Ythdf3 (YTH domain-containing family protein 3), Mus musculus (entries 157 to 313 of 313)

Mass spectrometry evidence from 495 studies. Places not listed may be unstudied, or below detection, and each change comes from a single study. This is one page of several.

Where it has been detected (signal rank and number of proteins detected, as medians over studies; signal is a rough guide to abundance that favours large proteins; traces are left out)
  preMegE bone marrow progenitors	#2200 of 4200 (1 study)
  striatum	#2900 of 7200 (4 studies, 1600 to 4300)
  stomach	#3000 of 7700 (3 studies, 2100 to 3000)
  aorta	#2300 of 4600 (2 studies, 1900 to 2700)
  synovial fluid cells	#1900 of 3100 (1 study)
  full-grown oocytes	#2100 of 3800 (2 studies, 2000 to 2300)
  glomerular endothelial cells	#2200 of 4000 (1 study)
  colon (Mus musculus with Citrobacter rodentium)	#2400 of 4700 (1 study)
  γδT17 cells	#2700 of 6100 (1 study)
  MEF cells	#2500 of 5100 (1 study)
  cortical cultures (Mus musculus with Human alphaherpesvirus 1)	#2200 of 4100 (1 study)
  lung	#2800 of 6500 (12 studies, middle half 2400 to 3300)
  hippocampal neurons	#3000 of 7300 (2 studies, 2900 to 3100)
  RAW264.7 cells (Mus musculus with Streptococcus suis)	#1900 of 2800 (1 study)
  brown adipose tissue	#2700 of 6000 (4 studies, 1200 to 3900)
  prefrontal cortex	#2800 of 6200 (3 studies, 2400 to 3700)
  epididymal white adipose tissue	#2600 of 5500 (4 studies, 1900 to 4300)
  IMG microglial cells	#3100 of 7700 (2 studies, 3100 to 3200)
  oocytes	#2100 of 3600 (3 studies, 1100 to 3500)
  intestinal crypts	#2300 of 4100 (1 study)
  left ventricle	#2500 of 4900 (3 studies, 1900 to 3100)
  hippocampus	#2700 of 5700 (16 studies, middle half 2300 to 3300)
  cortical cultures	#2300 of 4200 (1 study)
  Hoxb8-derived neutrophils	#2300 of 3900 (1 study)
  gastric epithelial cells	#2400 of 4400 (1 study)
  J774A.1 cells	#2800 of 5900 (1 study)
  BMA3.1A7 cells	#2700 of 5500 (1 study)
  pericytes	#2600 of 5000 (1 study)
  lineage-negative bone marrow cells	#2300 of 4000 (1 study)
  soleus muscle	#2600 of 5000 (2 studies, 2100 to 3100)
  right ventricle	#2600 of 5000 (2 studies, 2000 to 3200)
  gonadal white adipocytes	#3200 of 7600 (1 study)
  retina	#2800 of 5800 (7 studies, 1900 to 4000)
  subcutaneous adipose tissue	#3500 of 8700 (1 study)
  lens	#2100 of 3200 (1 study)
  glomeruli	#3700 of 9700 (1 study)
  MIN6 cells	#2800 of 5600 (2 studies, 1700 to 3900)
  B cells	#2900 of 6000 (3 studies, 2100 to 3000)
  primary hepatocytes	#2700 of 4900 (2 studies, 2600 to 2700)
  dorsal root ganglion	#3600 of 8800 (2 studies, 3500 to 3600)
  left atrium	#2800 of 5300 (2 studies, 2000 to 3600)
  forebrain excitatory neurons	#2600 of 4700 (1 study)
  RAW264.7 cells	#2700 of 5100 (4 studies, 1900 to 3200)
  lung neutrophils	#2400 of 4000 (2 studies)
  kidney tubules	#3000 of 6100 (2 studies, 2900 to 3100)
  brain	#3000 of 6000 (24 studies, middle half 2100 to 3400)
  circle of Willis	#2500 of 4000 (1 study)
  right atrium	#2900 of 5500 (2 studies, 2000 to 3800)
  inhibitory forebrain neurons	#2400 of 3800 (1 study)
  colon epithelium (Mus musculus with Citrobacter rodentium)	#3200 of 6300 (1 study)
  NSC-34 cells	#3200 of 6300 (1 study)
  blood myeloid cells	#3100 of 6000 (1 study)
  peritoneal exudate cells	#2800 of 4700 (1 study)
  glomerulus	#2600 of 4200 (3 studies, 1500 to 2600)
  nucleus pulposus	#2700 of 4300 (1 study)
  hippocampal graft (Homo sapiens with Mus musculus)	#3600 of 7600 (1 study)
  gastrocnemius muscle	#2700 of 4300 (2 studies, 1900 to 3400)
  subcutaneous white adipose tissue	#3200 of 6100 (3 studies, 2700 to 4700)
  cardiomyocytes	#3100 of 5800 (2 studies, 2600 to 3600)
  Th17 cells	#3300 of 6000 (1 study)
  GT1-7 cells	#2800 of 4200 (1 study)
  adipose tissue	#3500 of 6500 (1 study)
  astrocytes	#3600 of 6800 (2 studies, 2900 to 4300)
  midbrain	#3100 of 5100 (1 study)
  primary neurons	#4200 of 9200 (1 study)
  peritoneal mast cells	#3200 of 4700 (1 study)
  thymus	#4100 of 7900 (2 studies, 3500 to 4800)
  bone marrow inflammatory monocytes	#3800 of 6700 (1 study)
  corpus callosum	#3400 of 5100 (2 studies, 2900 to 3800)
  sciatic nerve	#3600 of 5800 (2 studies, 3100 to 4200)
  N9 microglia	#3800 of 6300 (1 study)
  paw skin	#4000 of 6900 (2 studies, 3700 to 4300)
  nucleus accumbens	#3500 of 5400 (1 study)
  marginal zone B cells	#3400 of 4900 (1 study)
  splenic marginal zone B cells	#3400 of 4900 (1 study)
  cortical astrocytes	#4000 of 6500 (1 study)
  testis	#4600 of 8600 (3 studies, 3000 to 5300)
  femur	#4100 of 6200 (1 study)
  spinal cord	#4400 of 6900 (1 study)
  brain endothelial cells	#4600 of 7200 (1 study)
  spermatogonia	#4800 of 7300 (1 study)
  spermatocytes	#4800 of 7000 (1 study)

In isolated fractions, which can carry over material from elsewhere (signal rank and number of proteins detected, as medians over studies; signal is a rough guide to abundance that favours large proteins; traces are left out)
  J774 macrophages, light membranes	#550 of 3100 (1 study)
  iKras PDAC cells, RNA-bound proteins (OOPS interface)	#600 of 2600 (1 study)
  C2C12 cells, cytoplasm	#1000 of 6900 (1 study)
  bone marrow, cytoplasm	#1200 of 7300 (1 study)
  frontal cortex, synaptosomes	#860 of 3000 (1 study)
  kidney, nuclear extract	#1400 of 7200 (1 study)
  embryonic stem cells, nucleus	#1400 of 6700 (1 study)
  cerebral cortex, cytosol	#1700 of 8200 (1 study)
  liver, nuclear extract	#1600 of 6500 (1 study)
  pluripotent stem cells, chromatin	#1500 of 5600 (1 study)
  cortical neuron soma, soma	#1600 of 5800 (1 study)
  hippocampus, cytosol	#2000 of 7800 (1 study)
  bone marrow, membranes	#2500 of 8500 (1 study)

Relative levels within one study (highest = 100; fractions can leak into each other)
  blastocyst 100, MII oocytes 83, late 1-cell embryo 79, 8-cell embryo 51, down to late 2-cell embryo 42
  small intestine 100, liver 77, kidney 74, large intestine 70, down to skeletal muscle 30
  dorsal root ganglion 100, paw skin 84, dorsal spinal cord 45, sciatic nerve 40
  fractions of neural stem cells: cytosol 100, whole 76, nucleus 33
  fractions of 4T1 cells: large extracellular vesicles 100, 2800 g pellet 89, blebbisomes 51, small extracellular vesicles 47, down to motile vesicles 26

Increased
  LPS + IL-4 stimulation vs naive — primary B cells from mouse lymph nodes, activated in culture — 1.7× (n=3)
  activated vs naive — primary B cells from mouse lymph nodes — 2.4× (n=3)
  LPS and IL-4 (24 h) vs naive — CD19+ B cells sorted from lymph nodes of adult C57BL/6 mice — 1.7× (n=3)
  anti-CD40 (40 h) vs naive — B cells purified from lymph nodes of adult C57BL/6 mice — 1.6× (n=3)
  anti-CD40 + IL-4 (40 h) vs naive — B cells purified from lymph nodes of adult C57BL/6 mice — 2.1× (n=3)
  anti-IgM (40 h) vs naive — B cells purified from lymph nodes of adult C57BL/6 mice — 1.7× (n=3)
  anti-IgM + anti-CD40 (40 h) vs naive — B cells purified from lymph nodes of adult C57BL/6 mice — 1.8× (n=3); this study has 2 more such comparisons
  wild-type C. rodentium-attached cells (6 dpi) vs uninfected — EpCAM+ colonic epithelial cells sorted from distal colon of C57BL/6 mice — 1.4× (n=3)
  wild-type Citrobacter rodentium infection vs uninfected — intestinal epithelial cells isolated from the colon of mice — 1.4× (n=2)
  tirapazamine-resistant subline (kept in 5 µM tirapazamine) vs parental line — mouse MH22a hepatoma cells — 1.3× (n=3)
  lean-mouse adipocyte EVs (ultracentrifugation) vs vehicle — SILAC heavy-labelled mouse MIN6 insulinoma cells — 1.8× (n=4)
  obese-mouse adipocyte EVs (ultracentrifugation) vs vehicle — SILAC heavy-labelled mouse MIN6 insulinoma cells — 1.9× (n=4)
  postnatal day 5 vs day 2 — oocytes isolated from mouse ovaries — 1.6× (n=6)
  Ypel5 conditional knockout vs wild type — sorted blood reticulocytes of mice — 1.6× (n=3)
  rod-specific Vhl knockout vs control — photoreceptor segments of retinas from 2.5-month-old mice — 6.1× (n=6)
  Mov10l1 conditional knockout vs littermate control — testes of adult mice — 3.7× (n=5)

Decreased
  quizartinib (24 h) vs untreated — mouse Ba/F3 cells expressing FLT3-ITD with the insertion in the juxtamembrane domain — 1.5× (n=4)
  4 weeks vs 1 week of age — brain of C57BL/6J mice — 1.7× (n=9)
  NMDA-induced chemical LTD vs untreated — primary cortical neurons cultured from E16.5 C57BL/6 mouse embryos — 1.4× (n=4)
  Lonp1 siRNA knockdown (48 h) vs non-targeting siRNA — immortalized mouse embryonic fibroblasts — 1.9× (n=3)
  Clpp knockout plus Lonp1 knockdown vs control — immortalized mouse embryonic fibroblasts — 1.8× (n=3)
  Lonp1 siRNA knockdown vs non-targeting siRNA, both in Clpp knockout cells — immortalized mouse embryonic fibroblasts — 1.6× (n=3)
  4 weeks vs 1 week of age — kidney of C57BL/6J mice — 1.6× (n=10)
  late 2-cell embryo vs late 1-cell embryo — mouse oocytes and preimplantation embryos — 1.8× (n=3)
  postnatal day 1 vs embryonic day 15.5, wild type — whole lenses of postnatal day 1 C57BL/6J mice vs whole lenses of embryonic day 15.5 C57BL/6J mice — 1.3× (n=3)
  IgE, IL-4 and IL-33 vs untreated — cultured primary mouse mast cells — 1.5× (n=4)
  valinomycin vs vehicle — mouse NIH-3T3 fibroblasts — 2.2× (n=3)
  postnatal day 15 vs day 10 — oocytes isolated from mouse ovaries — 1.9× (n=6)
  24 h 2D culture of primary hepatocytes vs whole liver — primary hepatocytes isolated from liver of adult male C57BL/6NTac mice and 2D-cultured vs liver of adult male C57BL/6NTac mice — 3.3× (n=8)
  rod-specific Vhl knockout vs control — outer nuclear layer of retinas from 2.5-month-old mice — 4.7× (n=6)
  14-week-old vs 4-week-old females — sciatic nerve of C57BL/6J mice — 1.5× (n=3)
  zygotene vs leptotene spermatocytes — sorted male germ cells from mouse testis — 1.8× (n=3)

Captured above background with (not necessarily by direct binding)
  UV cross-linked vs non-cross-linked, wild type — RNA-bound peptides from brain cells of 12-week-old wild-type and R6/2 Huntington's disease model mice — 39× (n=5)
  UV cross-linked vs non-cross-linked, R6/2 model — RNA-bound peptides from brain cells of 12-week-old wild-type and R6/2 Huntington's disease model mice — 120× (n=5)
  FLNc d18-21 pull-down vs FLNc d1-3 pull-down — pull-downs with recombinant human FLNc domains from lysates of differentiated mouse C2 myotubes — 4.1× (n=5)
  Myc-BirA*-TRIM9 deltaRING pull-down vs Myc-BirA* alone — streptavidin pull-downs of biotinylated proteins from cultured mouse embryonic cortical neurons — 2.2× (n=2)
  Myc-BirA*-TRIM67 deltaRING pull-down vs Myc-BirA* alone — streptavidin pull-downs of biotinylated proteins from cultured mouse embryonic cortical neurons — 2.4× (n=2)
  Advillin-Cre TurboID vs Cre-negative control, both given biotin water — streptavidin pull-downs from L3-L5 dorsal root ganglia of adult mice fed biotin water — 5× (n=8)
  BirA*-Roquin-1 pull-down vs BirA* alone — streptavidin pull-downs of BirA*-fusion proximity labeling in mouse embryonic fibroblasts (MEFs) — 53× (n=4)
  FLAG-Eif4a2 isoform 1 pull-down vs empty FLAG vector — anti-FLAG pull-downs from Eif4a2-knockout mouse embryonic stem cells — 12× (n=3)
  TRF2 ChIP vs IgG ChIP — ChIP pull-downs of crosslinked chromatin from mouse R1E embryonic stem cells — 2.4× (n=4)
  cilia-targeted BioID2 vs BioID2 alone, both wild type — streptavidin pull-downs from biotin-labelled mouse IMCD3 cells — 2.8× (n=6, technical repeats)
  cilia-targeted BioID2 vs BioID2 alone, in Dlg1 knockout cells — streptavidin pull-downs from mouse IMCD3 cells expressing BioID2 fusion constructs — 2.5× (n=6, technical repeats)
  BirA*-TRIP6 proximity labelling vs BirA* alone — streptavidin pull-downs of biotinylated proteins from mouse im-PSC-C2 pancreatic fibroblasts — quantified only in TRIP6 bait (n=3)
  BirA*-p130Cas proximity labelling vs BirA* alone — streptavidin pull-downs of biotinylated proteins from mouse im-PSC-C2 pancreatic fibroblasts — quantified only in p130Cas bait (n=3)
  TurboID-TTP pull-down vs TurboID alone, both after LPS for 4 h — streptavidin pull-downs of biotinylated proteins from mouse RAW264.7 macrophage cells expressing TurboID — 5.4× (n=3)
  TurboID-TTP pull-down vs TurboID alone, both after epoxomicin for 4 h — streptavidin pull-downs of biotinylated proteins from mouse RAW264.7 macrophage cells expressing TurboID — 2.7× (n=3)
  Anxa1-Cre APEX2 pull-down vs Cre-negative control, Lrrk2 G2019S vehicle — streptavidin pull-downs of APEX2-biotinylated proteins from the substantia nigra pars compacta of adult mice with Anxa1-Cre-targeted dopamine neurons — quantified only in G2019S vehicle (n=3)

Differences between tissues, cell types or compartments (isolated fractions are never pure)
  MoVes vs large EVs — extracellular vesicles from mouse 4T1 breast cancer cells — 4.2× lower (n=3)
  GFP-positive interneurons vs GFP-negative cells, both sham — Mus musculus — 5.2× higher (n=6)
  dorsal spinal cord vs dorsal root ganglia — Mus musculus — 2.2× lower (n=6)
  liver vs brain — Mus musculus — 1.3× higher (n=2)
  lung vs liver, ZT7 — Mus musculus nuclear extract — 2.1× lower (n=3)
  nucleus vs whole cell input — mouse neural stem cells — 2.3× lower (n=4)
  nucleus vs cytosol — mouse neural stem cells — 3.1× lower (n=4)
  TIS vs parental cell lysate — Mus musculus T-cell blasts — 8.2× higher (n=3)

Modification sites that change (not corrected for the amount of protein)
  S385 phosphorylation (Q8BYK6): Fgfr2 lacking exon 18 overexpression vs GFP — mouse NMuMG mammary epithelial cells stably expressing the indicated construct — quantified only in GFP control (n=4)